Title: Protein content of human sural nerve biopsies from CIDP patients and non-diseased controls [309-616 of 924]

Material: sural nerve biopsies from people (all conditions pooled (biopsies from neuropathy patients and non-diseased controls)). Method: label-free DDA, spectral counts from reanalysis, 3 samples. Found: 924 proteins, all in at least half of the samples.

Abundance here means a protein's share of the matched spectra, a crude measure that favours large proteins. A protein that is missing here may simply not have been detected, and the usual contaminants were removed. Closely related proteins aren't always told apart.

gene	accession	protein	amount (%)	detected in
CCT5	P48643	T-complex protein 1 subunit epsilon	0.037	3/3
CA3	P07451	Carbonic anhydrase 3	0.036	2/3
PCBP1	Q15365	Poly(rC)-binding protein 1	0.036	3/3
RAP1B	P61224	Ras-related protein Rap-1b	0.036	3/3
FERMT2	Q96AC1	Fermitin family homolog 2	0.036	3/3
IGKC	P01834	Immunoglobulin kappa constant	0.036	3/3
MYH1	P12882	Myosin-1	0.035	2/3
AFM	P43652	Afamin	0.035	3/3
SORBS1	Q9BX66	Sorbin and SH3 domain-containing protein 1	0.035	3/3
C5	P01031	Complement C5	0.035	3/3
YWHAQ	P27348	14-3-3 protein theta	0.035	3/3
HNRNPK	P61978	Heterogeneous nuclear ribonucleoprotein K	0.035	3/3
AZGP1	P25311	Zinc-alpha-2-glycoprotein	0.035	3/3
ILK	Q13418	Scaffold protein ILK	0.034	3/3
DSTN	P60981	Destrin	0.034	3/3
DLST	P36957	Dihydrolipoyllysine-residue succinyltransferase component of 2-oxoglutarate dehydrogenase complex, mitochondrial	0.034	3/3
ADD1	P35611	Alpha-adducin	0.034	3/3
TXN	P10599	Thioredoxin	0.034	3/3
VDAC2	P45880	Non-selective voltage-gated ion channel VDAC2	0.033	3/3
CANX	P27824	Calnexin	0.033	3/3
ACTR3	P61158	Actin-related protein 3	0.033	2/3
ALAD	P13716	Delta-aminolevulinic acid dehydratase	0.033	3/3
CCT6A	P40227	T-complex protein 1 subunit zeta	0.033	3/3
PLIN4	Q96Q06	Perilipin-4	0.033	2/3
HNRNPA2B1	P22626	Heterogeneous nuclear ribonucleoproteins A2/B1	0.033	3/3
KCTD12	Q96CX2	BTB/POZ domain-containing protein KCTD12	0.033	3/3
CCT7	Q99832	T-complex protein 1 subunit eta	0.032	3/3
MVP	Q14764	Major vault protein	0.032	3/3
MYL3	P08590	Myosin light chain 3	0.032	3/3
CKB	P12277	Creatine kinase B-type	0.032	3/3
NPM1	P06748	Nucleophosmin	0.032	3/3
KPNB1	Q14974	Importin subunit beta-1	0.032	3/3
YWHAE	P62258	14-3-3 protein epsilon	0.032	3/3
VCAN	P13611	Versican core protein	0.032	3/3
IDH1	O75874	Isocitrate dehydrogenase [NADP] cytoplasmic	0.031	2/3
HSPA2	P54652	Heat shock-related 70 kDa protein 2	0.031	3/3
HNRNPD	Q14103	Heterogeneous nuclear ribonucleoprotein D0	0.031	2/3
CAPG	P40121	Macrophage-capping protein	0.031	2/3
HNRNPU	Q00839	Heterogeneous nuclear ribonucleoprotein U	0.031	3/3
CAPZA2	P47755	F-actin-capping protein subunit alpha-2	0.03	3/3
AKR1A1	P14550	Aldo-keto reductase family 1 member A1	0.03	3/3
AKR1C3	P42330	Aldo-keto reductase family 1 member C3	0.03	3/3
CORO1C	Q9ULV4	Coronin-1C	0.03	3/3
TPPP3	Q9BW30	Tubulin polymerization-promoting protein family member 3	0.03	3/3
CALR	P27797	Calreticulin	0.03	3/3
DDAH1	O94760	N(G),N(G)-dimethylarginine dimethylaminohydrolase 1	0.03	3/3
EEF1G	P26641	Elongation factor 1-gamma	0.03	2/3
EIF5A	P63241	Eukaryotic translation initiation factor 5A-1	0.03	3/3
CYB5R3	P00387	NADH-cytochrome b5 reductase 3	0.029	3/3
CLIC4	Q9Y696	Chloride intracellular channel protein 4	0.029	3/3
MAPK3	P27361	Mitogen-activated protein kinase 3	0.029	3/3
NME1	P15531	Nucleoside diphosphate kinase A	0.029	3/3
FBLN5	Q9UBX5	Fibulin-5	0.029	3/3
ALDH2	P05091	Aldehyde dehydrogenase, mitochondrial	0.029	3/3
F13A1	P00488	Coagulation factor XIII A chain	0.029	3/3
LTBP4	Q8N2S1	Latent-transforming growth factor beta-binding protein 4	0.029	3/3
RAB7A	P51149	Ras-related protein Rab-7a	0.029	3/3
NME2P1	O60361	Putative nucleoside diphosphate kinase	0.029	3/3
HNRNPC	P07910	Heterogeneous nuclear ribonucleoproteins C1/C2	0.028	3/3
LYZ	P61626	Lysozyme C	0.028	3/3
DEFA3	P59666	Neutrophil defensin 3	0.028	3/3
TCP1	P17987	T-complex protein 1 subunit alpha	0.027	3/3
TTN	Q8WZ42	Titin	0.027	3/3
SCRN1	Q12765	Secernin-1	0.027	3/3
MATN2	O00339	Matrilin-2	0.027	3/3
CCT3	P49368	T-complex protein 1 subunit gamma	0.027	3/3
RAB5C	P51148	Ras-related protein Rab-5C	0.027	3/3
PHGDH	O43175	D-3-phosphoglycerate dehydrogenase	0.027	3/3
TINAGL1	Q9GZM7	Tubulointerstitial nephritis antigen-like	0.026	2/3
HNRNPR	O43390	Heterogeneous nuclear ribonucleoprotein R	0.026	2/3
RSU1	Q15404	Ras suppressor protein 1	0.026	2/3
MYBPC1	Q00872	Myosin-binding protein C, slow-type	0.026	2/3
FABP3	P05413	Fatty acid-binding protein, heart	0.026	3/3
CNN3	Q15417	Calponin-3	0.026	3/3
RBP4	P02753	Retinol-binding protein 4	0.026	3/3
ACAT1	P24752	Acetyl-CoA acetyltransferase, mitochondrial	0.026	3/3
ST13P4	Q8IZP2	Putative protein FAM10A4	0.026	3/3
PDLIM7	Q9NR12	PDZ and LIM domain protein 7	0.026	3/3
PRDX5	P30044	Peroxiredoxin-5, mitochondrial	0.026	3/3
HP1BP3	Q5SSJ5	Heterochromatin protein 1-binding protein 3	0.026	3/3
PLS3	P13797	Plastin-3	0.026	3/3
EPB41	P11171	Protein 4.1	0.026	3/3
SERPINH1	P50454	Serpin H1	0.026	3/3
FABP5	Q01469	Fatty acid-binding protein 5	0.025	3/3
DAG1	Q14118	Dystroglycan 1	0.025	3/3
PRDX3	P30048	Thioredoxin-dependent peroxide reductase, mitochondrial	0.025	3/3
ARPC4	P59998	Actin-related protein 2/3 complex subunit 4	0.025	3/3
EPB42	P16452	Protein 4.2	0.025	3/3
H1-5	P16401	Histone H1.5	0.025	3/3
CS	O75390	Citrate synthase, mitochondrial	0.025	2/3
ATP6V1B2	P21281	V-type proton ATPase subunit B, brain isoform	0.025	2/3
CHL1	O00533	Neural cell adhesion molecule L1-like protein	0.025	3/3
TXNDC5	Q8NBS9	Thioredoxin domain-containing protein 5	0.025	2/3
MYL2	P10916	Myosin regulatory light chain 2, ventricular/cardiac muscle isoform	0.024	2/3
TPM3	P06753	Tropomyosin alpha-3 chain	0.024	3/3
ACO2	Q99798	Aconitate hydratase, mitochondrial	0.024	3/3
RPS5	P46782	Small ribosomal subunit protein uS7	0.024	3/3
LTF	P02788	Lactotransferrin	0.024	2/3
C1QB	P02746	Complement C1q subcomponent subunit B	0.024	3/3
GSTO1	P78417	Glutathione S-transferase omega-1	0.024	3/3
PLP1	P60201	Myelin proteolipid protein	0.024	3/3
RPS4X	P62701	Small ribosomal subunit protein eS4, X isoform	0.024	3/3
RPS2	P15880	Small ribosomal subunit protein uS5	0.024	3/3
ARPC1B	O15143	Actin-related protein 2/3 complex subunit 1B	0.024	3/3
EZR	P15311	Ezrin	0.024	3/3
PDIA4	P13667	Protein disulfide-isomerase A4	0.024	2/3
FASN	P49327	Fatty acid synthase	0.024	3/3
SOD1	P00441	Superoxide dismutase [Cu-Zn]	0.024	3/3
ZYX	Q15942	Zyxin	0.024	3/3
PGD	P52209	6-phosphogluconate dehydrogenase, decarboxylating	0.024	3/3
APRT	P07741	Adenine phosphoribosyltransferase	0.023	3/3
ACTR1A	P61163	Alpha-centractin	0.023	3/3
CAPNS1	P04632	Calpain small subunit 1	0.023	3/3
SEPTIN9	Q9UHD8	Septin-9	0.023	3/3
ANXA11	P50995	Annexin A11	0.023	2/3
ARL6IP5	O75915	PRA1 family protein 3	0.023	2/3
F2	P00734	Prothrombin	0.023	2/3
EIF4A1	P60842	Eukaryotic initiation factor 4A-I	0.023	2/3
AGT	P01019	Angiotensinogen	0.023	2/3
TYMP	P19971	Thymidine phosphorylase	0.023	2/3
FABP4	P15090	Fatty acid-binding protein, adipocyte	0.023	3/3
GNB1	P62873	Guanine nucleotide-binding protein G(I)/G(S)/G(T) subunit beta-1	0.023	3/3
MAPK1	P28482	Mitogen-activated protein kinase 1	0.023	3/3
MCAM	P43121	Cell surface glycoprotein MUC18	0.022	3/3
PFKL	P17858	ATP-dependent 6-phosphofructokinase, liver type	0.022	3/3
ANXA7	P20073	Annexin A7	0.022	3/3
HNRNPA3	P51991	Heterogeneous nuclear ribonucleoprotein A3	0.022	3/3
LRP1	Q07954	Prolow-density lipoprotein receptor-related protein 1	0.022	3/3
HLA-A	P04439	HLA class I histocompatibility antigen, A alpha chain	0.022	3/3
BCAS1	O75363	Breast carcinoma-amplified sequence 1	0.022	3/3
ALDH9A1	P49189	4-trimethylaminobutyraldehyde dehydrogenase	0.022	3/3
TUFM	P49411	Elongation factor Tu, mitochondrial	0.022	3/3
HK1	P19367	Hexokinase-1	0.022	3/3
HSPA9	P38646	Stress-70 protein, mitochondrial	0.022	3/3
CYB5R2	Q6BCY4	NADH-cytochrome b5 reductase 2	0.021	2/3
MFAP4	P55083	Microfibril-associated glycoprotein 4	0.021	2/3
PTBP1	P26599	Polypyrimidine tract-binding protein 1	0.021	2/3
EPB41L3	Q9Y2J2	Band 4.1-like protein 3	0.021	3/3
TMSB4X	P62328	Thymosin beta-4	0.021	2/3
CORO1A	P31146	Coronin-1A	0.021	2/3
RPS3	P23396	Small ribosomal subunit protein uS3	0.021	2/3
PSME1	Q06323	Proteasome activator complex subunit 1	0.021	2/3
CD44	P16070	CD44 antigen	0.021	3/3
CAPN1	P07384	Calpain-1 catalytic subunit	0.021	3/3
BPGM	P07738	Bisphosphoglycerate mutase	0.021	3/3
GOT2	P00505	Aspartate aminotransferase, mitochondrial	0.021	3/3
UQCRC2	P22695	Cytochrome b-c1 complex subunit 2, mitochondrial	0.021	3/3
RPL7	P18124	Large ribosomal subunit protein uL30	0.021	3/3
STOM	P27105	Stomatin	0.021	3/3
RPSA	P08865	Small ribosomal subunit protein uS2	0.021	3/3
CD14	P08571	Monocyte differentiation antigen CD14	0.021	2/3
YWHAB	P31946	14-3-3 protein beta/alpha	0.02	3/3
CAND1	Q86VP6	Cullin-associated NEDD8-dissociated protein 1	0.02	3/3
GSTM3	P21266	Glutathione S-transferase Mu 3	0.02	3/3
RAB11B	Q15907	Ras-related protein Rab-11B	0.02	3/3
RPL18	Q07020	Large ribosomal subunit protein eL18	0.02	3/3
S100A9	P06702	Protein S100-A9	0.02	2/3
RPS23	P62266	Small ribosomal subunit protein uS12	0.02	2/3
XRCC5	P13010	X-ray repair cross-complementing protein 5	0.02	2/3
CCT4	P50991	T-complex protein 1 subunit delta	0.02	2/3
RPS9	P46781	Small ribosomal subunit protein uS4	0.02	2/3
SNCA	P37840	Alpha-synuclein	0.019	3/3
UQCRC1	P31930	Cytochrome b-c1 complex subunit 1, mitochondrial	0.019	3/3
PFKP	Q01813	ATP-dependent 6-phosphofructokinase, platelet type	0.019	3/3
PCMT1	P22061	Protein-L-isoaspartate(D-aspartate) O-methyltransferase	0.019	3/3
IGLV3-10	A0A075B6K4	Immunoglobulin lambda variable 3-10	0.019	3/3
SERPINB9	P50453	Serpin B9	0.019	3/3
SH3BGRL	O75368	Adapter SH3BGRL	0.019	3/3
PSMA7	O14818	Proteasome subunit alpha type-7	0.019	3/3
APOA2	P02652	Apolipoprotein A-II	0.019	3/3
RPL5	P46777	Large ribosomal subunit protein uL18	0.019	3/3
RPL28	P46779	Large ribosomal subunit protein eL28	0.019	3/3
EPHX1	P07099	Epoxide hydrolase 1	0.019	3/3
HNRNPA1	P09651	Heterogeneous nuclear ribonucleoprotein A1	0.019	3/3
MYL9	P24844	Myosin regulatory light polypeptide 9	0.019	3/3
RPL3	P39023	Large ribosomal subunit protein uL3	0.019	3/3
ACOT7	O00154	Cytosolic acyl coenzyme A thioester hydrolase	0.018	3/3
MYL12A	P19105	Myosin regulatory light chain 12A	0.018	3/3
H2AZ1	P0C0S5	Histone H2A.Z	0.018	3/3
IGHV3-72	A0A0B4J1Y9	Immunoglobulin heavy variable 3-72	0.018	3/3
MACROH2A1	O75367	Core histone macro-H2A.1	0.018	3/3
ATP5PD	O75947	ATP synthase peripheral stalk subunit d, mitochondrial	0.018	2/3
LPP	Q93052	Lipoma-preferred partner	0.018	2/3
PSMA2	P25787	Proteasome subunit alpha type-2	0.018	2/3
PDIA6	Q15084	Protein disulfide-isomerase A6	0.018	2/3
ACO1	P21399	Cytoplasmic aconitate hydratase	0.018	2/3
HNRNPH1	P31943	Heterogeneous nuclear ribonucleoprotein H	0.018	2/3
RPS3A	P61247	Small ribosomal subunit protein eS1	0.018	2/3
HLA-B	P01889	HLA class I histocompatibility antigen, B alpha chain	0.018	2/3
FGF1	P05230	Fibroblast growth factor 1	0.018	3/3
SVIP	Q8NHG7	Small VCP/p97-interacting protein	0.018	3/3
PAPLN	O95428	Papilin	0.018	3/3
TGFB1I1	O43294	Transforming growth factor beta-1-induced transcript 1 protein	0.018	3/3
NDRG1	Q92597	Protein NDRG1	0.018	3/3
COL21A1	Q96P44	Collagen alpha-1(XXI) chain	0.018	3/3
JCHAIN	P01591	Immunoglobulin J chain	0.018	2/3
RRAS	P10301	Ras-related protein R-Ras	0.017	3/3
UTRN	P46939	Utrophin	0.017	3/3
CYCS	P99999	Cytochrome c	0.017	3/3
PAFAH1B1	P43034	Platelet-activating factor acetylhydrolase IB subunit beta	0.017	3/3
CFL2	Q9Y281	Cofilin-2	0.017	3/3
ACADVL	P49748	Very long-chain specific acyl-CoA dehydrogenase, mitochondrial	0.017	3/3
SQOR	Q9Y6N5	Sulfide:quinone oxidoreductase, mitochondrial	0.017	3/3
RPL12	P30050	Large ribosomal subunit protein uL11	0.017	3/3
RPS7	P62081	Small ribosomal subunit protein eS7	0.017	3/3
RPL6	Q02878	Large ribosomal subunit protein eL6	0.017	3/3
RPS18	P62269	Small ribosomal subunit protein uS13	0.017	3/3
NES	P48681	Nestin	0.017	3/3
RPS8	P62241	Small ribosomal subunit protein eS8	0.017	3/3
ITIH3	Q06033	Inter-alpha-trypsin inhibitor heavy chain H3	0.017	2/3
CADM3	Q8N126	Cell adhesion molecule 3	0.017	2/3
H1-2	P16403	Histone H1.2	0.017	2/3
PDLIM5	Q96HC4	PDZ and LIM domain protein 5	0.017	3/3
STMN1	P16949	Stathmin	0.017	3/3
ANXA3	P12429	Annexin A3	0.017	3/3
CCT8	P50990	T-complex protein 1 subunit theta	0.017	3/3
CPNE3	O75131	Copine-3	0.017	3/3
USP14	P54578	Ubiquitin carboxyl-terminal hydrolase 14	0.017	3/3
PGRMC1	O00264	Membrane-associated progesterone receptor component 1	0.017	3/3
C1QC	P02747	Complement C1q subcomponent subunit C	0.017	3/3
IGHV3-74	A0A0B4J1X5	Immunoglobulin heavy variable 3-74	0.017	3/3
GLO1	Q04760	Lactoylglutathione lyase	0.016	2/3
ATP5MG	O75964	ATP synthase F(0) complex subunit g, mitochondrial	0.016	2/3
G6PD	P11413	Glucose-6-phosphate 1-dehydrogenase	0.016	2/3
RACK1	P63244	Small ribosomal subunit protein RACK1	0.016	2/3
ATIC	P31939	Bifunctional purine biosynthesis protein ATIC	0.016	2/3
RPN1	P04843	Dolichyl-diphosphooligosaccharide--protein glycosyltransferase subunit 1	0.016	2/3
SSB	P05455	Lupus La protein	0.016	2/3
RPS12	P25398	Small ribosomal subunit protein eS12	0.016	2/3
RPL13A	P40429	Large ribosomal subunit protein uL13	0.016	2/3
RPS10	P46783	Small ribosomal subunit protein eS10	0.016	2/3
RPL4	P36578	Large ribosomal subunit protein uL4	0.016	2/3
MFAP2	P55001	Microfibrillar-associated protein 2	0.016	3/3
CFD	P00746	Complement factor D	0.016	3/3
CRIP1	P50238	Cysteine-rich protein 1	0.016	3/3
GLOD4	Q9HC38	Glyoxalase domain-containing protein 4	0.016	3/3
GSTM2	P28161	Glutathione S-transferase Mu 2	0.016	3/3
NCAM1	P13591	Neural cell adhesion molecule 1	0.016	3/3
GNAS	P63092	Guanine nucleotide-binding protein G(s) subunit alpha isoforms short	0.016	3/3
TUBB6	Q9BUF5	Tubulin beta-6 chain	0.016	3/3
YWHAH	Q04917	14-3-3 protein eta	0.016	3/3
SLC25A6	P12236	ADP/ATP translocase 3	0.016	3/3
RTN4	Q9NQC3	Reticulon-4	0.016	3/3
RPL13	P26373	Large ribosomal subunit protein eL13	0.016	3/3
PPP1CB	P62140	Serine/threonine-protein phosphatase PP1-beta catalytic subunit	0.016	3/3
AK2	P54819	Adenylate kinase 2, mitochondrial	0.016	3/3
HDGF	P51858	Hepatoma-derived growth factor	0.016	3/3
FLNC	Q14315	Filamin-C	0.015	2/3
SDHA	P31040	Succinate dehydrogenase [ubiquinone] flavoprotein subunit, mitochondrial	0.015	3/3
CSTB	P04080	Cystatin-B	0.015	3/3
GRHPR	Q9UBQ7	Glyoxylate reductase/hydroxypyruvate reductase	0.015	3/3
PON1	P27169	Serum paraoxonase/arylesterase 1	0.015	3/3
CAVIN2	O95810	Caveolae-associated protein 2	0.015	3/3
CLEC3B	P05452	Tetranectin	0.015	3/3
SERPINF2	P08697	Alpha-2-antiplasmin	0.015	3/3
TPP1	O14773	Tripeptidyl-peptidase 1	0.015	3/3
IGKV3-7	A0A075B6H7	Probable non-functional immunoglobulin kappa variable 3-7	0.015	3/3
MFGE8	Q08431	Lactadherin	0.015	2/3
TMT1A	Q9H8H3	Thiol S-methyltransferase TMT1A	0.015	2/3
ATP6V1A	P38606	V-type proton ATPase catalytic subunit A	0.015	2/3
CAV1	Q03135	Caveolin-1	0.015	2/3
CTNNB1	P35222	Catenin beta-1	0.015	2/3
VPS35	Q96QK1	Vacuolar protein sorting-associated protein 35	0.015	2/3
SND1	Q7KZF4	Staphylococcal nuclease domain-containing protein 1	0.015	2/3
TMED10	P49755	Transmembrane emp24 domain-containing protein 10	0.015	2/3
RPL23A	P62750	Large ribosomal subunit protein uL23	0.015	2/3
DDX39B	Q13838	Spliceosome RNA helicase DDX39B	0.015	2/3
RPS13	P62277	Small ribosomal subunit protein uS15	0.015	2/3
S100A11	P31949	Protein S100-A11	0.015	2/3
NAGK	Q9UJ70	N-acetyl-D-glucosamine kinase	0.015	2/3
PYGM	P11217	Glycogen phosphorylase, muscle form	0.014	2/3
TUBB2A	Q13885	Tubulin beta-2A chain	0.014	3/3
MAP1LC3B2	A6NCE7	Microtubule-associated protein 1 light chain 3 beta 2	0.014	3/3
PPBP	P02775	Platelet basic protein	0.014	2/3
PARVA	Q9NVD7	Alpha-parvin	0.014	3/3
PRKAR1A	P10644	cAMP-dependent protein kinase type I-alpha regulatory subunit	0.014	3/3
COX4I1	P13073	Cytochrome c oxidase subunit 4 isoform 1, mitochondrial	0.014	3/3
IGKV2D-29	A0A075B6S2	Immunoglobulin kappa variable 2D-29	0.014	3/3
RPL15	P61313	Large ribosomal subunit protein eL15	0.014	3/3
PSMA3	P25788	Proteasome subunit alpha type-3	0.014	3/3
MAG	P20916	Myelin-associated glycoprotein	0.014	2/3
GOT1	P17174	Aspartate aminotransferase, cytoplasmic	0.014	2/3
GPD1	P21695	Glycerol-3-phosphate dehydrogenase [NAD(+)], cytoplasmic	0.014	2/3
QDPR	P09417	Dihydropteridine reductase	0.014	2/3
CRIP2	P52943	Cysteine-rich protein 2	0.013	3/3
YWHAG	P61981	14-3-3 protein gamma	0.013	3/3
ABHD14B	Q96IU4	Putative protein-lysine deacylase ABHD14B	0.013	3/3
ABI3BP	Q7Z7G0	Target of Nesh-SH3	0.013	3/3
RPL8	P62917	Large ribosomal subunit protein uL2	0.013	3/3
SERPINB1	P30740	Leukocyte elastase inhibitor	0.013	3/3
FKBP1A	P62942	Peptidyl-prolyl cis-trans isomerase FKBP1A	0.013	3/3
IGKV3D-11	A0A0A0MRZ8	Immunoglobulin kappa variable 3D-11	0.013	3/3
NPEPPS	P55786	Puromycin-sensitive aminopeptidase	0.013	3/3
IAH1	Q2TAA2	Isoamyl acetate-hydrolyzing esterase 1 homolog	0.013	2/3
S100A8	P05109	Protein S100-A8	0.013	2/3
TSPO	P30536	Translocator protein	0.013	2/3
MYLK	Q15746	Myosin light chain kinase, smooth muscle	0.013	2/3
RAB2A	P61019	Ras-related protein Rab-2A	0.013	2/3
SEPTIN10	Q9P0V9	Septin-10	0.013	2/3
ATP5MF	P56134	ATP synthase F(0) complex subunit f, mitochondrial	0.013	2/3
XRCC6	P12956	X-ray repair cross-complementing protein 6	0.013	2/3
P0DOX2	P0DOX2	Immunoglobulin alpha-2 heavy chain	0.013	2/3
ABCA8	O94911	ABC-type organic anion transporter ABCA8	0.013	2/3
RPLP0P6	Q8NHW5	Putative ribosomal protein uL10-like	0.013	2/3
CRYZ	Q08257	Quinone oxidoreductase	0.013	2/3
RAB14	P61106	Ras-related protein Rab-14	0.013	2/3
RPL21	P46778	Large ribosomal subunit protein eL21	0.013	2/3
ENPP6	Q6UWR7	Glycerophosphocholine cholinephosphodiesterase ENPP6	0.013	2/3